NUDC – Nuclear migration protein nudC in Homo sapiens (entries 1 to 242 of 1214)

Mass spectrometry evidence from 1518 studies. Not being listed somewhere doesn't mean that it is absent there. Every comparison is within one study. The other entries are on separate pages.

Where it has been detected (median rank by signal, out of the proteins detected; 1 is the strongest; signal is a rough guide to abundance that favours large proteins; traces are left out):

* SNU-C5 cells (Homo sapiens with Escherichia coli)	rank 110 of 9100 (1 study)
* SNU-C5 cells	rank 100 of 8000 (1 study)
* Ewing sarcoma cells	rank 98 of 7300 (1 study)
* K029A cells	rank 100 of 6600 (1 study)
* T2 cells	rank 89 of 4700 (1 study)
* mammary epithelial and breast cancer cell lines	rank 89 of 4300 (1 study)
* 293T cells (Homo sapiens with Severe acute respiratory syndrome coronavirus 2)	rank 120 of 7600 (1 study)
* OV81.2 cells	rank 120 of 7200 (1 study)
* KM12SM cells	rank 130 of 6700 (1 study)
* MFM223 and MDA-MB-231 cells	rank 130 of 6900 (1 study)
* GP2d cells	rank 120 of 6200 (1 study)
* KM12L4a cells	rank 120 of 5600 (1 study)
* MDA-MB-436 cells	rank 67 of 1600 (1 study)
* ovarian clear cell carcinoma cells	rank 130 of 6100 (1 study)
* AC16 cells (Homo sapiens with Severe acute respiratory syndrome coronavirus 2)	rank 110 of 4400 (1 study)
* RKO cells	rank 130 of 5200 (9 studies, middle half 91 to 230)
* MEL202 R625G-DEG cells	rank 160 of 7900 (1 study)
* NALM-6 cells	rank 160 of 8100 (1 study)
* RC-K8 cells	rank 160 of 7800 (1 study)
* differentiated neural progenitor cells	rank 140 of 5900 (1 study)
* HEL92.1.7 cells	rank 150 of 5800 (1 study)
* U1 cells (Homo sapiens with Human immunodeficiency virus 1)	rank 160 of 6400 (1 study)
* 1BR3-hTERT cells	rank 170 of 7400 (1 study)
* HaCaT cells (Homo sapiens with Human alphaherpesvirus 1)	rank 160 of 5800 (1 study)
* KM12C cells	rank 170 of 6800 (1 study)
* Hep3B2.1-7 cells	rank 170 of 6600 (1 study)
* MD55A3 cells	rank 180 of 7700 (1 study)
* lymphoma cell lines	rank 200 of 9100 (1 study)
* GSC456 glioblastoma stem cells	rank 180 of 7000 (1 study)
* OECM-1 cells	rank 170 of 6700 (1 study)
* SNU-423 cells	rank 170 of 6600 (1 study)
* UT-7 cells	rank 160 of 5900 (1 study)
* JeKo-1 cells	rank 160 of 5500 (1 study)
* SKOV3-IP1 cells	rank 170 of 6300 (1 study)
* Huh7 cells (Homo sapiens with Severe acute respiratory syndrome coronavirus 2)	rank 170 of 5900 (2 studies, 71 to 260)
* HFFF2 cells (Homo sapiens with Human betaherpesvirus 5)	rank 180 of 6800 (1 study)
* SW1990 cells	rank 190 of 7000 (1 study)
* osteosarcoma cells	rank 190 of 7100 (1 study)
* JJN-3 cells	rank 210 of 8400 (1 study)
* BT-549 cells	rank 180 of 5900 (4 studies, 81 to 400)
* U-937 cells	rank 160 of 4900 (7 studies, 87 to 390)
* Huh7 cells (Homo sapiens with SARS coronavirus)	rank 190 of 6500 (1 study)
* LX-2 cells	rank 210 of 7300 (2 studies, 180 to 240)
* embryoid bodies	rank 210 of 7200 (1 study)
* HEK293 Flp-In cells	rank 230 of 8400 (1 study)
* colon cancer cells	rank 200 of 6100 (1 study)
* telencephalic organoids	rank 190 of 5900 (1 study)
* mammary xenograft tumor (Homo sapiens with Mus musculus)	rank 230 of 8100 (1 study)
* Kasumi-1 cells	rank 170 of 4500 (3 studies, 100 to 320)
* Flp-In 293 cells	rank 230 of 7700 (1 study)
* kidney tubular epithelial cells	rank 250 of 9200 (1 study)
* 1321N1 cells	rank 280 of 11000 (1 study)
* K562 cells	rank 210 of 5900 (23 studies, middle half 160 to 260)
* HEK293A cells	rank 180 of 4400 (1 study)
* PLB-985 cells	rank 210 of 5900 (1 study)
* LPS141 cells	rank 230 of 6600 (1 study)
* GAMG cells	rank 240 of 7000 (2 studies, 160 to 310)
* OCI-Ly1 cells	rank 250 of 7900 (1 study)
* SK-N-SH cells (Homo sapiens with Severe acute respiratory syndrome coronavirus 2)	rank 190 of 4600 (1 study)
* PL-21 cells	rank 220 of 5700 (1 study)
* BLM cells	rank 250 of 7700 (1 study)
* A1847 cells	rank 200 of 4400 (1 study)
* RS4;11 cells	rank 230 of 5800 (1 study)
* SK-MEL-2 cells	rank 240 of 6600 (1 study)
* Huh7 cells (Homo sapiens with MERS coronavirus)	rank 250 of 6900 (1 study)
* MCF7 and T47D cells	rank 260 of 7400 (1 study)
* cholangiocytes	rank 270 of 7500 (1 study)
* OVCAR-8 cells	rank 240 of 6000 (3 studies, 110 to 270)
* NT2-D1 cells	rank 220 of 4800 (1 study)
* PC-3 and PC-3M cells	rank 160 of 2600 (1 study)
* SK-MEL-239 cells	rank 210 of 4700 (1 study)
* A549 cells (Homo sapiens with Simian adenovirus Y25 with Severe acute respiratory syndrome coronavirus 2)	rank 250 of 6400 (1 study)
* KG-1 cells	rank 240 of 6000 (1 study)
* MM6 cells	rank 240 of 5900 (1 study)
* HT-1080 cells	rank 230 of 5000 (5 studies, 220 to 340)
* ERα-CALUX cells	rank 220 of 4700 (1 study)
* MOLT-4 cells	rank 240 of 5600 (2 studies, 160 to 320)
* H1299 cells	rank 270 of 7300 (3 studies, 140 to 410)
* hematopoietic stem cells	rank 190 of 3500 (1 study)
* NT2 cells	rank 250 of 6100 (2 studies, 200 to 300)
* SKM-1 cells	rank 250 of 6000 (1 study)
* Jurkat cells	rank 230 of 5000 (20 studies, middle half 150 to 290)
* HCT116 cells	rank 230 of 5100 (34 studies, middle half 180 to 310)
* MRC-5 cells (Homo sapiens with Simian adenovirus Y25 with Severe acute respiratory syndrome coronavirus 2)	rank 250 of 5900 (1 study)
* T-REx-293 cells	rank 280 of 7100 (2 studies, 270 to 280)
* giant cell tumor of bone cells	rank 280 of 7000 (1 study)
* Mono-Mac-6 cells	rank 260 of 6000 (1 study)
* SCC61 cells	rank 190 of 3300 (1 study)
* nasal epithelium ALI culture	rank 220 of 4300 (1 study)
* A549-hACE2 cells (Homo sapiens with Severe acute respiratory syndrome coronavirus 2)	rank 280 of 6700 (1 study)
* cultured cancer cells	rank 310 of 8300 (1 study)
* Flp-In T-REx 293 cells	rank 310 of 8300 (1 study)
* SW1463 cells	rank 320 of 8600 (1 study)
* iPSC-derived retinal pigment epithelium	rank 300 of 7600 (1 study)
* OCI-AML2 cells	rank 250 of 5200 (2 studies, 200 to 300)
* germinal vesicle oocytes	rank 260 of 6000 (1 study)
* SK-MEL-28 cells	rank 290 of 7000 (2 studies, 190 to 380)
* pericytes (Homo sapiens with Severe acute respiratory syndrome coronavirus 2)	rank 280 of 6500 (1 study)
* AC16 cells	rank 280 of 6500 (2 studies, 270 to 290)
* A673 cells	rank 270 of 5900 (2 studies, 180 to 360)
* SIG-M5 cells	rank 270 of 5800 (1 study)
* trophectoderm-like cells	rank 330 of 8600 (1 study)
* cancer cell lines	rank 290 of 6900 (2 studies, 290 to 300)
* LNCaP AI cells	rank 290 of 6700 (1 study)
* LM2 cells	rank 300 of 7400 (1 study)
* fibroblasts (Homo sapiens with human cytomegalovirus)	rank 290 of 6600 (1 study)
* HMy2.C1R cells	rank 320 of 7700 (1 study)
* RD cells (Homo sapiens with Enterovirus A71)	rank 180 of 2600 (1 study)
* Panc-1 cells	rank 270 of 5600 (8 studies, middle half 210 to 350)
* HAP1 cells	rank 300 of 7000 (12 studies, middle half 220 to 360)
* OCI-AML5 cells	rank 280 of 5900 (1 study)
* A431 cells	rank 280 of 6200 (4 studies, 140 to 560)
* SK-N-BE(2) cells (Homo sapiens with Human alphaherpesvirus 3)	rank 280 of 5600 (1 study)
* HFFF-TERT fibroblasts (Homo sapiens with Human betaherpesvirus 5)	rank 310 of 7000 (2 studies, 260 to 360)
* pericytes (Homo sapiens with Human immunodeficiency virus 1 with Severe acute respiratory syndrome coronavirus 2)	rank 300 of 6500 (1 study)
* EOL-1 cells	rank 290 of 5900 (1 study)
* MAST109 cells	rank 350 of 8700 (1 study)
* Hs 578T cells	rank 280 of 5600 (2 studies, 82 to 490)
* nasal epithelium ALI culture (Homo sapiens with Severe acute respiratory syndrome coronavirus 2)	rank 250 of 4300 (1 study)
* KBM-7 cells	rank 330 of 7500 (1 study)
* A549-hACE2 cells	rank 310 of 6700 (1 study)
* NCI-H929 cells	rank 350 of 8500 (1 study)
* SW480 cells	rank 310 of 6500 (9 studies, middle half 240 to 520)
* imBMEP-A cells	rank 230 of 3500 (1 study)
* differentiated neurons	rank 220 of 3200 (1 study)
* iPSC-derived neural cells	rank 350 of 8300 (1 study)
* H1688 cells	rank 180 of 2200 (1 study)
* neural stem cells	rank 360 of 8400 (2 studies, 300 to 420)
* Expi293F cells	rank 230 of 3400 (1 study)
* embryonic stem cells	rank 330 of 7100 (6 studies, 79 to 930)
* P12-ICHIKAWA cells	rank 230 of 3300 (1 study)
* A375 cells	rank 300 of 5600 (16 studies, middle half 240 to 320)
* NCI-H1568 cells	rank 340 of 7200 (1 study)
* MRC-5 cells	rank 270 of 4700 (2 studies, 270 to 280)
* luminal progenitor cells	rank 310 of 5800 (1 study)
* HEK293 cells	rank 290 of 5300 (54 studies, middle half 230 to 390)
* 2-cell embryo	rank 310 of 6100 (1 study)
* SaOS-2 cells	rank 300 of 5400 (2 studies, 270 to 330)
* NLF cells	rank 240 of 3600 (1 study)
* 143B cells	rank 270 of 4500 (1 study)
* KARPAS-45 cells	rank 240 of 3400 (1 study)
* SD-1 cells	rank 310 of 5700 (1 study)
* T-ALL cells	rank 290 of 4800 (2 studies, 210 to 360)
* MV4-11 cells	rank 330 of 6300 (6 studies, 210 to 730)
* T24 cells	rank 280 of 4400 (4 studies, 240 to 560)
* tumor pericytes	rank 310 of 5600 (1 study)
* JSQ-3 cells	rank 240 of 3300 (1 study)
* EGI-1 cells	rank 320 of 5800 (1 study)
* SW620 cells	rank 300 of 5000 (6 studies, 160 to 500)
* PANC-1 and stellate cell co-culture	rank 200 of 2200 (1 study)
* Mast97 cells	rank 400 of 8700 (1 study)
* HK-2 cells (Homo sapiens with Severe acute respiratory syndrome coronavirus 2)	rank 280 of 4300 (1 study)
* SiHa cells (Homo sapiens with Human papillomavirus type 16)	rank 270 of 3900 (1 study)
* SH-SY5Y cells	rank 360 of 7100 (16 studies, middle half 310 to 410)
* A549-ACE2 cells	rank 330 of 5700 (3 studies, 160 to 390)
* PEER cells	rank 260 of 3400 (1 study)
* CHME3 cells	rank 270 of 3800 (1 study)
* HFFF-TERT fibroblasts (Homo sapiens with Vaccinia virus)	rank 370 of 6900 (2 studies, 350 to 380)
* renal proximal tubular epithelial cells (Homo sapiens with BK polyomavirus)	rank 380 of 7500 (1 study)
* KCNR cells	rank 420 of 8700 (1 study)
* neural progenitor cells	rank 340 of 5700 (5 studies, 250 to 500)
* KG-1a cells	rank 340 of 6000 (1 study)
* CCRF-CEM cells	rank 270 of 3600 (1 study)
* SK-MEL-147 cells	rank 400 of 8000 (1 study)
* EA.hy926 cells	rank 400 of 7900 (2 studies, 340 to 460)
* induced pluripotent stem cells	rank 380 of 7000 (20 studies, middle half 320 to 500)
* HLE-B3 cells	rank 310 of 4600 (1 study)
* bladder cancer cell lines	rank 320 of 4900 (1 study)
* iPSC-derived neuronal cells	rank 400 of 7600 (1 study)
* SeAx cells	rank 270 of 3500 (1 study)
* SEM cells	rank 410 of 8100 (1 study)
* HFFF-TERT fibroblasts	rank 380 of 6900 (2 studies, 370 to 390)
* A549-ACE2 cells (Homo sapiens with Severe acute respiratory syndrome-related coronavirus)	rank 350 of 5700 (1 study)
* A549-ACE2 cells (Homo sapiens with Severe acute respiratory syndrome coronavirus 2)	rank 350 of 5700 (3 studies, 150 to 350)
* SQ20B cells	rank 260 of 3200 (1 study)
* iPSC-derived midbrain progenitor cells	rank 380 of 6700 (1 study)
* renal proximal tubular epithelial cells	rank 400 of 7500 (1 study)
* PSN1 cells	rank 440 of 8900 (1 study)
* ME-1 cells	rank 360 of 5800 (1 study)
* HPNE cells	rank 330 of 4900 (1 study)
* HCT-15 cells	rank 360 of 5900 (2 studies, 96 to 620)
* HEL cells	rank 350 of 5500 (1 study)
* naive pluripotent stem cells	rank 310 of 4300 (1 study)
* LP-1 cells	rank 430 of 8100 (1 study)
* 451Lu cells	rank 300 of 4000 (1 study)
* BEAS-2B cells	rank 240 of 2500 (3 studies, 150 to 400)
* intrahepatic cholangiocarcinoma cell lines	rank 240 of 2700 (1 study)
* Huh7 cells	rank 390 of 6500 (14 studies, middle half 300 to 500)
* U-87 MG cells	rank 340 of 5200 (4 studies, 190 to 470)
* pluripotent stem cells	rank 360 of 5600 (1 study)
* SUM159PT cells	rank 360 of 5600 (5 studies, 240 to 680)
* fibroblasts (Homo sapiens with Murine respirovirus)	rank 410 of 7300 (1 study)
* hCMEC/D3 cells	rank 360 of 5500 (2 studies, 320 to 400)
* SUP-T1 cells	rank 250 of 2700 (2 studies, 250 to 260)
* TEX cells	rank 400 of 6800 (1 study)
* OCI-AML3 cells	rank 320 of 4300 (3 studies, 220 to 560)
* dermal microvascular endothelial cells	rank 400 of 6700 (2 studies, 250 to 560)
* OMM2.5 cells	rank 290 of 3400 (1 study)
* MelJuSo cells	rank 350 of 5000 (2 studies, 340 to 370)
* HUVEC-CS cells	rank 380 of 5900 (1 study)
* HepAD38 cells	rank 330 of 4400 (1 study)
* urothelial tumor cells	rank 310 of 3700 (1 study)
* A549 cells (Homo sapiens with Influenza A virus)	rank 430 of 7100 (4 studies, 110 to 840)
* double-positive cells	rank 390 of 5800 (1 study)
* B-ALL cells	rank 220 of 1800 (1 study)
* ECRF24 cells	rank 290 of 3300 (1 study)
* OKF6/TERT1 cells	rank 330 of 4100 (1 study)
* pancreatic β-like cell spheroids	rank 250 of 2400 (1 study)
* HPDE cells	rank 260 of 2500 (1 study)
* NBL-S cells	rank 320 of 3900 (1 study)
* LM3 cells	rank 370 of 5300 (1 study)
* Caco-2 cells (Homo sapiens with Severe acute respiratory syndrome coronavirus 2)	rank 370 of 5100 (4 studies, 300 to 560)
* U2OS cells	rank 360 of 4800 (20 studies, middle half 280 to 430)
* JHOC-5 cells	rank 430 of 6900 (2 studies, 300 to 560)
* SK-HEP-1 cells	rank 310 of 3600 (1 study)
* RPTEC/TERT1 cells	rank 300 of 3300 (2 studies, 260 to 340)
* HepG2 cells	rank 400 of 5800 (21 studies, middle half 260 to 650)
* SCC13 cells	rank 350 of 4400 (1 study)
* HBEC3-KT cells	rank 360 of 4600 (1 study)
* HL-60 cells	rank 360 of 4600 (6 studies, 110 to 520)
* A431/CCKBR cells	rank 310 of 3500 (1 study)
* PC-3 cells	rank 400 of 5800 (10 studies, middle half 290 to 580)
* BeWo b30 cells	rank 340 of 4000 (1 study)
* pancreatic duct-like organoids	rank 380 of 5200 (2 studies, 220 to 540)
* KM12 cells	rank 390 of 5500 (2 studies, 120 to 660)
* ALL-SIL cells	rank 310 of 3300 (1 study)
* LOUCY cells	rank 320 of 3600 (1 study)
* NCI-H23 cells	rank 390 of 5400 (2 studies, 190 to 600)
* A2780 cells	rank 420 of 6100 (4 studies, 280 to 780)
* ACH-3P cells	rank 270 of 2600 (1 study)
* MDA-MB-231 cells	rank 340 of 4100 (40 studies, middle half 210 to 440)
* MEG-01 cells	rank 460 of 7300 (2 studies, 330 to 590)
* iPSC-derived cardiomyocyte differentiation culture	rank 360 of 4400 (1 study)
* HEK293T cells	rank 370 of 4700 (50 studies, middle half 270 to 550)
* HMEC-1 cells	rank 310 of 3300 (1 study)
* leukemic stem/progenitor cells	rank 480 of 7800 (1 study)
* Calu-3 cells (Homo sapiens with Severe acute respiratory syndrome coronavirus 2)	rank 470 of 7400 (4 studies, 280 to 580)
* small airway	rank 280 of 2600 (1 study)
* EBC-1 cells	rank 380 of 5000 (2 studies, 320 to 450)
* RPMI-8226 cells	rank 380 of 4900 (3 studies, 210 to 470)
* SET-2 cells	rank 420 of 5900 (1 study)
* DLD-1 cells	rank 360 of 4200 (8 studies, middle half 250 to 450)